**histone H2B 1/2 (XP_017296160.1) in Kryptolebias marmoratus**

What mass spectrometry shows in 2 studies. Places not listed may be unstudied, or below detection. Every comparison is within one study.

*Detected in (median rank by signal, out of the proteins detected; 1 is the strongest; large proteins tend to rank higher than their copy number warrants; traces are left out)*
- brain  rank 72 of 810 (1 study)
- forebrain  rank 110 of 1200 (1 study)
- gonad  rank 62 of 370 (1 study)